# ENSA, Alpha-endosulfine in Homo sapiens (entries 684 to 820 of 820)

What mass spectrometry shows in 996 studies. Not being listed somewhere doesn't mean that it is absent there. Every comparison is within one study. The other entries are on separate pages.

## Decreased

- Torin2 (24 h) vs DMSO, in human HMC3 microglial cells: 1.6-fold (n=3)
- replicative senescent vs proliferative, both ATP-supplemented, in NP-40-soluble fraction of human IMR90 lung fibroblasts: 2-fold (n=4)
- Ngn2-induced neurons (18 days) vs hiPSCs, in human hiPSC-derived Ngn2-induced neurons vs human hiPSCs: 2.6-fold (n=2)
- FAM134A/B/C triple knockout vs wild type, in day-12 induced neurons derived from human H9 embryonic stem cells: 1.8-fold (n=3)
- FAM134A/B/C and TEX264 quadruple knockout vs wild type, in day-12 induced neurons derived from human H9 embryonic stem cells: 1.6-fold (n=3)
- FAM134A/B/C, TEX264 and CCPG1 quintuple knockout vs wild type, in day-12 induced neurons derived from human H9 embryonic stem cells: 1.9-fold (n=3)
- ATG12 knockout vs wild type, in day-12 induced neurons derived from human H9 embryonic stem cells: 1.9-fold (n=3)
- Torin vs untreated, in quintuple ER-phagy receptor knockout, in day-12 induced neurons derived from human H9 embryonic stem cells: 1.4-fold (n=3)
- 9 days of differentiation vs undifferentiated iPSCs, in human iPSC-derived NGN2-induced glial-free excitatory neurons (igNeurons) differentiated from iPSCs: 3-fold (n=3)
- day 40 neurons vs undifferentiated iPSCs, in human iPSC-derived NGN2-induced glial-free excitatory neurons (igNeurons) differentiated from iPSCs: 3-fold (n=3)
- day 7 of neuronal induction vs undifferentiated iPSCs, in human iPSC-derived cells carrying doxycycline-inducible NGN2, cultured feeder-free: 1.8-fold (n=3)
- day 14 of neuronal induction vs undifferentiated iPSCs, in human iPSC-derived cells carrying doxycycline-inducible NGN2, cultured feeder-free: 2.1-fold (n=3)
- aneurysm tissue without thrombus vs control aorta, in infrarenal abdominal aorta tissue from human adults: 5.2-fold (n=5)
- JC polyomavirus infection (day 28) vs mock infection, in small extracellular vesicles from the supernatant of human iPSC-derived astrocytes: 1.8-fold (n=4)
- day 28 of neuronal differentiation vs undifferentiated iPSCs, in human KOLF2.1J iPSCs differentiated into neurons in culture: 1.8-fold (n=5)
- day 5 vs day 0 of doxycycline-induced NGN3 differentiation, in human NGN3-inducible iPSC-derived neurons (NGN3m line) differentiated in culture: 2.8-fold (n=3)
- day 5 vs day 3 of doxycycline-induced NGN3 differentiation, in human NGN3-inducible iPSC-derived neurons (NGN3m line) differentiated in culture: 2.5-fold (n=3)
- day 7 of differentiation vs day 0 iPSCs, in human Ff-I01 iPSCs differentiated into hepatocyte-like cells in 2D culture: 1.5-fold (n=3)
- day 11 of differentiation vs day 0 iPSCs, in human Ff-I01 iPSCs differentiated into hepatocyte-like cells in 2D culture: 2.7-fold (n=3)
- day 13 of differentiation vs day 0 iPSCs, in human Ff-I01 iPSCs differentiated into hepatocyte-like cells in 2D culture: 3.1-fold (n=3)
- day 17 of differentiation vs day 0 iPSCs, in human Ff-I01 iPSCs differentiated into hepatocyte-like cells in 2D culture: 4.9-fold (n=2)
- day 21 of differentiation vs day 0 iPSCs, in human Ff-I01 iPSCs differentiated into hepatocyte-like cells in 2D culture: 3.4-fold (n=3)
- apical-out suspension culture vs Matrigel culture, both in differentiation medium for 6 days, in human jejunal enteroids derived from adult stem cells: 1.7-fold (n=4)
- LIN28A overexpression vs empty vector, in human K562 cells stably transduced with a lentiviral vector: 1.8-fold (n=3)
- differentiation day 2 (48 h) vs proliferating myoblasts (day -1), in immortalized human KM155C25 skeletal muscle satellite cells: 1.4-fold (n=3)
- differentiation day 3 (72 h) vs proliferating myoblasts (day -1), in immortalized human KM155C25 skeletal muscle satellite cells: 1.6-fold (n=3)
- differentiation day 4 (96 h) vs proliferating myoblasts (day -1), in immortalized human KM155C25 skeletal muscle satellite cells: 1.7-fold (n=3)
- LNCaP prostate cancer cells vs benign RWPE-1 cells, both in MEM, in human LNCaP prostate cancer cells vs human RWPE-1 benign prostate epithelial cells: 2.2-fold (n=3)
- fibrotic uninvolved airways vs non-fibrotic control airways, in airway cells laser-microdissected from human lung tissue sections: quantified only in Non-fibrotic (n=6)
- TGF-β1 (10 days) vs untreated, in human MCF10A cells: 1.5-fold (n=2)
- co-culture with neural progenitor cells vs spheroids alone, in human MCF-7 breast cancer cells FACS-sorted from 3D spheroids: 3-fold (n=4)
- palbociclib (7 days) vs DMSO, in serum-containing medium, in human MDA-MB-231 breast cancer cells: 1.5-fold (n=2)
- palbociclib (7 days) vs DMSO, serum-free medium for the last 24 h, in human MDA-MB-231 breast cancer cells: 1.6-fold (n=3)
- dexamethasone plus spironolactone 10 µM vs solvent control, in human MM1.S multiple myeloma cells: 1.5-fold (n=4)
- 100 nM crenolanib vs DMSO control, in human MOLM-14 acute myeloid leukemia cells: 1.8-fold (n=3)
- crenolanib plus HPI-1 combination vs DMSO control, in human MOLM-14 acute myeloid leukemia cells: 1.3-fold (n=3)
- day 120 vs day 40 in hSYN1::dTomato+ neurons, in hSYN1::dTomato-positive cells FACS-sorted from telencephalic organoids grown from human H9 dual reporter stem cells: 1.4-fold (n=3)
- 500 nM brequinar (7 days) vs DMSO, in human PaTu-8902 pancreatic cancer cells: 1.3-fold (n=3)
- 5 uM brequinar (7 days) vs DMSO, in human PaTu-8902 pancreatic cancer cells: 1.7-fold (n=3)
- day 18 vs day 0 of neuronal induction, 2D culture, in human ReNcell neural stem cells differentiated into neurons: 1.4-fold (n=2)
- day 3 vs day 0 of neuronal induction, 3D culture, in human ReNcell neural stem cells differentiated into neurons: 1.4-fold (n=2)
- day 8 vs day 0 of neuronal induction, 3D culture, in human ReNcell neural stem cells differentiated into neurons: 1.9-fold (n=2)
- day 18 vs day 0 of neuronal induction, 3D culture, in human ReNcell neural stem cells differentiated into neurons: 2.6-fold (n=2)
- retinoic acid in 10% FBS for 6 days vs undifferentiated, in human SH-SY5Y neuroblastoma cells: 1.7-fold (n=3)
- 2 days after wounding vs 1 day after wounding, in full-thickness skin biopsies from leg wounds of healthy older adults: 2.1-fold (n=14)
- 7 days after wounding vs 1 day after wounding, in full-thickness skin biopsies from leg wounds of healthy older adults: 1.9-fold (n=14)
- EPEC-1 TirAA infection (2 h) vs uninfected, in human SNU-C5 colorectal cancer cells: 1.4-fold (n=2)
- day 60 vs day 40, in intact dorsal forebrain-enriched telencephalic organoids grown from human H9 embryonic stem cells: 1.3-fold (n=3)
- Semliki Forest virus infection vs mock, in human THP-1 cells: 1.9-fold (n=4)
- TNF plus cycloheximide (24 h) vs before treatment, in culture supernatant of human THP-1 cells: 3.2-fold (n=4)
- PMA-differentiated M0 macrophages vs undifferentiated THP-1 monocytes, in PMA-differentiated human THP-1 macrophages vs human THP-1 cells: 1.8-fold (n=3)
- DON vs untreated, in human U937 promonocytic cells: 1.5-fold (n=3)
- DON plus prostratin vs untreated, in human U937 promonocytic cells: 1.6-fold (n=3)

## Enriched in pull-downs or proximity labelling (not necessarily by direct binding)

- TurboID-KCNK3 pull-down vs YFP or empty-vector control, in streptavidin pull-downs of biotinylated proteins from human cells expressing TurboID constructs: quantified only in TurboID-KCNK3 (n=4)
- BioID2-CRBN pull-down vs control, in streptavidin pull-downs of biotinylated proteins from cultured human epithelial cells expressing BioID2 constructs: 2.3-fold (n=5)
- FLAG-TurboID-UPF1 vs FLAG-TurboID alone, in wild-type cells, in streptavidin pull-downs of biotinylated proteins from human Flp-In T-REx 293 cells expressing FLAG-TurboID constructs: quantified only in UPF1 WT (n=3)
- RNPS1 C-terminal deletion-TurboID vs NLS-TurboID control, in streptavidin pull-downs of biotinylated proteins from human HEK293 Flp-In T-REx cells expressing FLAG-TurboID constructs: quantified only in RNPS1 DelC (n=4)
- RNPS1 RRM-TurboID vs NLS-TurboID control, in streptavidin pull-downs of biotinylated proteins from human HEK293 Flp-In T-REx cells expressing FLAG-TurboID constructs: quantified only in RNPS1 RRM (n=4)
- TurboID-CFTR WT pull-down vs non-transfected cells, in streptavidin pull-downs of biotinylated proteins from human HEK293 cells: quantified only in TurboID-CFTR WT (n=4)
- HA-miniTurboID-DPP9 S730A pull-down vs cells without bait, both with thapsigargin, in streptavidin pull-downs of biotinylated proteins from human HEK293 DPP9 knockout Flp-In T-REx cells: 6-fold (n=2)
- PSMA4-BirA* pull-down vs BirA* alone, in streptavidin pull-downs from human HEK293T (Flp-In T-REx 293) cells with tetracycline-induced expression of the biotin ligase BirA*, grown with biotin: 4.3-fold (n=4)
- PSMC2-BirA* pull-down vs BirA* alone, in streptavidin pull-downs from human HEK293T (Flp-In T-REx 293) cells with tetracycline-induced expression of the biotin ligase BirA*, grown with biotin: 6.4-fold (n=4)
- TurboID-FOXQ1 vs TurboID alone, both with CHIR99021, in streptavidin pull-downs from human HEK293T cells expressing a TurboID construct: 7.5-fold (n=3)
- TurboID::SQSTM1 pull-down vs TurboID alone, in streptavidin pull-downs of biotinylated proteins from human HEK-293T cells transduced with lentiviral constructs: 2.1-fold (n=4)
- TurboID-TAp53β pull-down vs TurboID alone, in streptavidin pull-downs from human U2OS Flp-In T-REx cells expressing TurboID fusions, induced with tetracycline for 24 h: quantified only in TAp53β (n=3)
- TurboID-Δ133p53α pull-down vs TurboID alone, in streptavidin pull-downs from human U2OS Flp-In T-REx cells expressing TurboID fusions, induced with tetracycline for 24 h: quantified only in Δ133p53α (n=3)
- TurboID-Δ40p53α pull-down vs TurboID alone, in streptavidin pull-downs from human U2OS Flp-In T-REx cells expressing TurboID fusions, induced with tetracycline for 24 h: quantified only in Δ40p53α (n=3)
- FRS2-APEX2 pull-down vs FRS2-mNeonGreen no-APEX control, in serum-free medium, in streptavidin pull-downs of biotin-phenol-labeled proteins from human UW228 medulloblastoma cells expressing FRS2 fusions: quantified only in APEX2 serum-free (n=3)

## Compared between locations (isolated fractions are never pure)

- CAF secretome vs colorectal cancer cell secretome, in Homo sapiens culture medium: 1.6-fold lower (n=9)
- nucleus vs cytosol, resting cells, in Homo sapiens CD4+ T cells: 3.7-fold lower (n=3)
- membrane/organelle fraction vs cytosol, resting cells, in Homo sapiens CD4+ T cells: 2.9-fold lower (n=3)
- isolated cerebral vessels vs bulk cortical tissue, in cortical brain tissue of healthy adult humans: 12-fold lower (n=4)
- nucleus vs cytoplasm in mock-infected cells, in Homo sapiens cultured cells: 5.3-fold lower (n=4)
- fibroblasts vs iPSCs, in Homo sapiens: 1.8-fold lower (n=3)
- foreskin fibroblasts vs H9 embryonic stem cells, in Homo sapiens: 1.4-fold lower (n=3)
- foreskin fibroblasts vs HS980 embryonic stem cells, in Homo sapiens: 1.8-fold lower (n=3)
- nuclear fraction vs cytoplasmic fraction, in Homo sapiens HEK293F cells: 4.2-fold lower (n=4)
- HT-29 cells vs iPSCs, in Homo sapiens: 1.5-fold higher (n=3)
- Huh-7 Lunet hepatoma cells vs HEK293 cells, in Homo sapiens: 1.9-fold lower (n=4)
- KURAMOCHI vs OVSAHO cells, in Homo sapiens: 1.8-fold higher (n=6)
- KURAMOCHI vs NIHOVCAR3 cells, in Homo sapiens: 1.8-fold higher (n=6)
- PC3 vs 22RV1 cells, both vehicle controls in full medium, in Homo sapiens: 5-fold lower (n=2)
- skull vs pelvis, in Homo sapiens: 1.7-fold higher (n=15)

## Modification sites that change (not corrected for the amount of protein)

- S108 phosphorylation (O43768): 30 min anti-IgM stimulation vs unstimulated, both with DMSO solvent, in human BL-2 Burkitt lymphoma cells: 1.7-fold higher (n=2)
- S108 phosphorylation (O43768): MRTX1257 (72 h) vs DMSO, in human NCI-H358 lung cancer cells: 2-fold higher (n=4)
- S108 phosphorylation (O43768): DYRK1A(WT)-SFB overexpression vs parental, in human RPE-1 retinal pigment epithelial cells: 1.4-fold lower (n=4)
- S108 phosphorylation (O43768): kinase-dead DYRK1A(K188R)-SFB vs wild-type DYRK1A-SFB overexpression, in human RPE-1 retinal pigment epithelial cells: 1.5-fold higher (n=4)
- S108 phosphorylation (O43768): 4 days vs 0 min of differentiation, in human pluripotent stem cells differentiating into cerebral organoids: 3.2-fold higher (n=4)
- S108 phosphorylation (O43768): 8 days vs 0 min of differentiation, in human pluripotent stem cells differentiating into cerebral organoids: 3.1-fold higher (n=4)
- S109 phosphorylation (O43768): CT45 siRNA vs control siRNA, untreated, in human 59M ovarian cancer cells: 3.2-fold lower (n=4)
- S109 phosphorylation (O43768): CT45 siRNA vs control siRNA, carboplatin, in human 59M ovarian cancer cells: 5.2-fold lower (n=4)
- S109 phosphorylation (O43768): 30 min anti-IgM stimulation vs unstimulated, both with DMSO solvent, in human BL-2 Burkitt lymphoma cells: 1.6-fold higher (n=2)
- S109 phosphorylation (O43768): CRP-XL (10 µg/ml, 5 min) vs resting, in washed blood platelets from healthy adult volunteers: 1.5-fold higher (n=5)
- S109 phosphorylation (O43768): VEGFA (5 min) vs untreated, in human coronary artery endothelial cells in culture: 17-fold lower (n=4)
- S109 phosphorylation (O43768): VEGFA (15 min) vs untreated, in human coronary artery endothelial cells in culture: 12-fold lower (n=4)
- S109 phosphorylation (O43768): MRTX1257 (72 h) vs DMSO, in human NCI-H358 lung cancer cells: 1.9-fold higher (n=4)
- S109 phosphorylation (O43768): glucagon vs vehicle, in human hepatocellular carcinoma cells, phosphopeptide-enriched: quantified only in glucagon (n=4)
- S109 phosphorylation (O43768): z-VAD-FMK added to carfilzomib vs carfilzomib alone, in human MM.1S multiple myeloma cells: 2-fold higher (n=3)
- S109 phosphorylation (O43768): vvDD-IL2 vaccinia virus infection vs mock, in human PANC-1 pancreatic carcinoma cells: 1.6-fold lower (n=4)
- S109 phosphorylation (O43768): kinase-dead DYRK1A(K188R)-SFB vs wild-type DYRK1A-SFB overexpression, in human RPE-1 retinal pigment epithelial cells: 1.5-fold higher (n=4)
- S109 phosphorylation (O43768): SCF (30 min) vs untreated, in human skin-derived mast cells cultured from skin: 1.8-fold higher (n=3)
- S109 phosphorylation (O43768): SCF (30 min) vs untreated, in human skin-derived mast cells cultured from foreskin tissue: 1.9-fold higher (n=3)
- S109 phosphorylation (O43768): 4 days vs 0 min of differentiation, in human pluripotent stem cells differentiating into cerebral organoids: 2.3-fold higher (n=4)
- S109 phosphorylation (O43768): 8 days vs 0 min of differentiation, in human pluripotent stem cells differentiating into cerebral organoids: 3-fold higher (n=4)
- S109 phosphorylation (O43768): LB-100 (4 µM, 12 h) vs untreated, in human SW-480 colorectal adenocarcinoma cells: 2.3-fold higher (n=4)
- S2 phosphorylation (O43768): SARS-CoV-2 infection (24 h) vs mock, in human A549-ACE2 cells: 3.3-fold higher (n=3)
- S2 phosphorylation (O43768): 30 min anti-IgM stimulation vs unstimulated, both with DMSO solvent, in human BL-2 Burkitt lymphoma cells: 1.3-fold lower (n=2)
- S2 phosphorylation (O43768): monkeypox virus infection (24 h) vs mock, in human foreskin fibroblast HFF-1 cells: quantified only in MPXV 24 h (n=5)
- S2 phosphorylation (O43768): FGF4 (1 h) vs untreated, in human MCF-7 breast cancer cells: 2-fold lower (n=3)
- S2 phosphorylation (O43768): MRTX1257 (24 h) vs DMSO, in human MIA PaCa-2 pancreatic cancer cells: 3.1-fold higher (n=4)
- S2 phosphorylation (O43768): cisplatin for 24 h vs untreated, V5 control cells, in human OVCAR5 ovarian cancer cells: 2.5-fold higher (n=4)
- S2 phosphorylation (O43768): vvDD-IL2 vaccinia virus infection vs mock, in human PANC-1 pancreatic carcinoma cells: 3.3-fold higher (n=4)
- S2 phosphorylation (O43768): DYRK1A(WT)-SFB overexpression vs parental, in human RPE-1 retinal pigment epithelial cells: 2.7-fold lower (n=4)
- S2 phosphorylation (O43768): kinase-dead DYRK1A(K188R)-SFB vs wild-type DYRK1A-SFB overexpression, in human RPE-1 retinal pigment epithelial cells: 3-fold higher (n=4)
- S2 phosphorylation (O43768): SCF (30 min) vs untreated, in human skin-derived mast cells cultured from skin: 1.7-fold lower (n=3)
- S2 phosphorylation (O43768): SCF (30 min) vs untreated, in human skin-derived mast cells cultured from foreskin tissue: 1.7-fold lower (n=3)
- S2 phosphorylation (O43768): 1 day vs 0 min of differentiation, in human pluripotent stem cells differentiating into cerebral organoids: 1.5-fold lower (n=4)
- S2 phosphorylation (O43768): 8 days vs 0 min of differentiation, in human pluripotent stem cells differentiating into cerebral organoids: 1.5-fold lower (n=4)
- S2 phosphorylation (O43768): 10 µM ALGERNON (72 h) vs untreated, in human U251 glioblastoma cells: 1.7-fold lower (n=4)
- S2 phosphorylation (O43768): ionizing irradiation vs untreated, urea lysis, in human U2OS osteosarcoma cells: 10-fold higher (n=3)
- S2 phosphorylation (O43768): ionizing irradiation vs untreated, RNA-Bee lysis, in human U2OS osteosarcoma cells: 8.3-fold higher (n=3)
- S2 phosphorylation (O43768): TNF plus Smac mimetic plus IDN-6556 vs TNF plus Smac mimetic (3 h), in human U937 cells (control clones): 2.4-fold lower (n=7)
- S43 phosphorylation (O43768): HBSS starvation (1 h) vs fed DMEM, in human A549 cells: 2.6-fold higher (n=6)
- S43 phosphorylation (O43768): 30 min anti-IgM stimulation vs unstimulated, both with DMSO solvent, in human BL-2 Burkitt lymphoma cells: 1.8-fold higher (n=2)
- S43 phosphorylation (O43768): cisplatin for 24 h vs untreated, V5 control cells, in human OVCAR5 ovarian cancer cells: 3.2-fold lower (n=4)
- S43 phosphorylation (O43768): cisplatin for 24 h vs untreated, V5-CT45 cells, in human OVCAR5 ovarian cancer cells: 3-fold lower (n=4)
- S43 phosphorylation (O43768): USP7 inhibitor (2 h) vs untreated, in human retinal pigment epithelial cells: 1.5-fold higher (n=3)
- S43 phosphorylation (O43768): USP7 inhibitor (4 h) vs untreated, in human retinal pigment epithelial cells: 1.8-fold higher (n=2)
- S43 phosphorylation (O43768): okadaic acid vs untreated, in human retinal pigment epithelial cells: 4-fold higher (n=3)
- S67 phosphorylation (O43768): 10% serum (10 min) vs untreated, in human BT-474 cells: 2-fold lower (n=4)
- S67 phosphorylation (O43768): 10% serum (10 min) vs untreated, in human cardiac myocytes (HCM) in culture: 2.4-fold lower (n=4)
- S67 phosphorylation (O43768): activation for 18 h vs unstimulated, in human Jurkat T cells: 6.5-fold higher (n=3)
- S67 phosphorylation (O43768): 10% serum (10 min) vs untreated, in human ML-1 cells: 3.3-fold lower (n=4)
- S67 phosphorylation (O43768): vvDD-IL2 vaccinia virus infection vs mock, in human PANC-1 pancreatic carcinoma cells: 1.5-fold lower (n=4)
- S84 phosphorylation (O43768): 10% serum (10 min) vs untreated, in human HaCaT cells: 3.6-fold lower (n=4)
- Y64 phosphorylation (O43768): 30 min anti-IgM stimulation vs unstimulated, both with DMSO solvent, in human BL-2 Burkitt lymphoma cells: 1.5-fold higher (n=2)
- Y70 phosphotyrosine (O43768): CRP-XL (10 µg/ml, 5 min) vs resting, in washed blood platelets from healthy adult volunteers: 2.2-fold higher (n=5)